PE P-18:1_22:3

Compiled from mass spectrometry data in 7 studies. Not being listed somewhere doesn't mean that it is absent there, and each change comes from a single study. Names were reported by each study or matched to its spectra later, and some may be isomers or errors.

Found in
  HEK293 cells (Homo sapiens); 1 study
  dedifferentiated liposarcoma cells (Homo sapiens); 1 study
  superior frontal grey matter (Homo sapiens); 1 study
  superior frontal white matter (Homo sapiens); 1 study
  superior parietal grey matter (Homo sapiens); 1 study
  superior parietal white matter (Homo sapiens); 1 study
  U2OS cells (Homo sapiens); 1 study
  embryonic fibroblasts (Mus musculus); 1 study
  mPDAC1 cells (Mus musculus); 1 study
  pancreatic cancer cells (Mus musculus); 1 study
  bone marrow-derived macrophages (Mus musculus); 1 study

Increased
  lipid-depleted vs lipid-replete serum, in RPMI — KrasG12D; Trp53-null mouse pancreatic ductal adenocarcinoma cells (mPDAC1) cultured in RPMI-1640 — 2.5x (n=3)